Plasma lipid composition of male non-transgenic mice on standard chow [1-255 of 510]

Blood plasma was collected by cardiac puncture from 26-week-old male non-transgenic C57BL/6 mice fed standard chow and fasted for 6 hours before collection. These animals served as controls for a cardiac-specific transgenic model of dilated cardiomyopathy. A targeted LC-MS/MS panel quantified cholesterol, cholesteryl esters, phospholipids, sphingolipids, acylglycerols and ether lipids.

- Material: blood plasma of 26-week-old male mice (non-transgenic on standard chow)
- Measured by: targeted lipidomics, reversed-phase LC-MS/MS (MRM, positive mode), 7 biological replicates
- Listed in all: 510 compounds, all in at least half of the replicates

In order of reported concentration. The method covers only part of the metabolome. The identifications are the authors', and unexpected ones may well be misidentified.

- CE 18:2
- Cholesterol
- CE 22:6
- CE 18:1
- PC 16:0_18:2
- CE 20:4
- PC 16:0_18:1
- FA 18:0
- PC 18:0_18:2
- TG 52:3
- TG 52:2
- PC 16:0_22:6
- FA 16:0
- TG 52:4
- PC 16:0_20:4
- TG 54:3
- PI 18:0_20:4
- LPC 16:0
- TG 50:2
- FA 18:1
- TG 54:4
- PC 18:1_18:2
- CE 16:1
- LPC 18:2
- TG 54:5
- CE 16:0
- TG 50:3
- DG 18:1_18:1
- TG 54:6
- TG 56:7
- PC 18:0_20:4
- PC 16:0_20:3
- TG 56:8
- LPC 18:1
- CE 20:3
- LPC 18:0
- TG 50:1
- FA 18:2
- PC 18:0_18:1
- CE 20:5
- CE 18:3
- PC 18:0_22:6
- TG 52:5
- TG 54:2
- PC 38:5
- TG 54:7
- TG 48:2
- TG 58:8
- TG 56:6
- PC 18:1_18:1
- PC 18:2_18:2
- SM 18:1;O2/16:0
- LPC 20:4
- DG 18:0_18:1
- TG 48:1
- TG 58:9
- TG 52:1
- PC 18:0_20:3
- PC 18:1_22:6
- SM 18:1;O2/24:1
- TG 56:9
- PC 16:0_18:3
- TG 50:4
- LPC 22:6
- PI 18:0_20:3
- PC 16:0_20:5
- PC 16:0_16:0
- PC 32:1
- DG 18:1_18:2
- PI 16:0_20:4
- PE 16:0_22:6
- TG 58:10
- PC 16:1_18:2
- TG 48:3
- DG 16:0_18:1
- PI 36:2
- TG 51:2
- FA 22:6
- SM 40:1;O2
- PI 38:5
- CE 22:5
- FA 16:1
- PC 38:6
- TG 48:0
- PC 17:0_18:2
- TG 49:1
- DG 18:0_18:2
- DG 18:2_18:2
- LPC 20:3
- FA 20:4
- CE 17:1
- PC 38:2
- PE 18:0_20:4
- TG 54:1
- DG 16:0_18:2
- LPC 16:1
- PE P-16:0/22:6
- SM 42:3
- PE 38:5
- PE 16:0_20:4
- PE 18:0_18:2
- SM 18:1;O2/24:0
- PC 18:0_22:5 or PC 20:1_20:4
- PC 18:1_20:3
- CE 15:0
- PE 16:0_18:2
- DG 16:0_16:0
- PC 16:1_22:6
- TG 53:2
- PC O-34:1
- PI 16:0_20:3
- DE 20:4
- PE 18:0_22:6
- FA 18:3
- PC 16:0_18:0
- DE 18:2
- SM 18:2;O2/16:0
- FA 22:5
- PC 33:1
- PC 16:1_20:4
- LPE 22:6
- PI 18:0_22:6
- PC O-38:5
- PC O-16:0/20:4
- PC 33:2
- PE P-18:0/22:6
- DE 22:6
- SM 16:1;O2/24:1
- FA 20:3
- SM 18:2;O2/22:0
- PC 40:8
- CE 18:0
- LPE 16:0
- PE 18:1_22:6
- PI 18:1_18:2
- CE 18:2;O
- TG 50:0
- PC 17:0_18:1
- DG 16:1_18:1
- PE O-18:0/22:6
- LPE 18:2
- PI 18:0_18:1
- DG 16:0_16:1
- PC O-42:8
- PC 15-MHDA_18:2
- PC 32:2
- PE 18:1_18:2
- PC O-34:2
- LPC 20:0
- CE 22:6;O
- LPE 18:0
- LPE 20:4
- TG 51:1
- LPC 18:3
- PE P-16:0/20:4
- PE O-16:0/22:6
- PC O-16:0/22:6
- FA 17:1
- PI 34:1
- LPC 20:1
- PC 17:0_20:4
- PI 18:0_22:5
- FA 15:0
- SM 18:1;O2/18:0 or SM 16:1;O2/20:0
- DG 18:1_18:3
- LPE 18:1
- DG 18:0_22:6
- LPC 17:0
- LPC O-16:0
- CE 22:4
- LPC 20:5
- FA 20:5
- LPI 20:4
- DG 18:1_22:6
- SM 17:1;O2/16:0
- Cer 18:1;O2/22:0
- PI 38:6
- PC 14:0_16:0
- LPC 22:5
- SM 41:1;O2
- PC P-16:0/20:4
- Cer 18:1;O2/24:1
- PC 17:0_22:6
- PC 17:1_18:2
- CE 17:0
- LPC 19:0
- PC O-40:7
- PE P-18:0/20:4
- PE O-18:0/20:4
- CE 20:4;O
- FA 20:2
- PC O-16:0/16:0
- SM 38:1;O2
- PE P-18:1/22:6
- CE 20:2
- SM 17:1;O2/24:1
- PE 16:0_18:1
- Cer 18:1;O2/24:0
- PC P-16:0/18:2
- PE P-16:0/18:2
- PC P-16:0/22:6
- FA 22:4
- TG 54:0
- PI 17:0_20:4
- LPC 15:0
- PC 38:4
- TG O-52:1
- SM 18:2;O2/24:0
- PC 38:7
- DG 18:1_20:4
- DG 18:2_22:6
- DE 18:1
- SM 40:3;O2
- DE 20:5
- PE 18:0_18:1
- PC O-18:0/18:2
- LPC 17:1
- PC 18:2_20:5
- PC 42:7
- PC O-18:0/20:4
- PE P-18:0/18:2
- PC 15:0_20:3
- HexCer 18:1;O2/22:0
- TG 51:0
- DG 18:1_20:5
- SM 18:0;O2/16:0
- LPC 20:2
- TG O-54:2
- PI 20:0_20:4
- PC 42:10
- LPC O-18:1
- PI 18:0_20:2
- PC 18:0_22:5
- PC 15-MHDA_18:1
- HexCer 18:1;O2/24:1
- SM 36:2;O2
- SM 39:1;O2
- PE 18:1_18:1
- PC 20:0_20:4
- PE P-20:0/22:6
- PC 15:0_20:4
- PC O-18:1/18:2
- PC P-38:5
- LPC 14:0
- PI 18:0_22:4
- PE 16:0_20:3
- PC 15-MHDA_20:4
- PC 15-MHDA_22:6
- TG O-52:2
- PC O-18:0/22:6
- DG 18:1_20:3
- DG 14:0_16:0
- PC 15:0_22:6
- PE P-18:1/20:4
- SM 18:2;O2/20:0

Cholesteryl linoleate (CE 18:2) ranks first, ahead of free cholesterol and cholesteryl docosahexaenoate (CE 22:6). Linoleate- and oleate-containing phosphatidylcholines and triacylglycerols such as TG 52:2 and TG 52:3 follow. This is consistent with the lipoprotein composition of mouse plasma.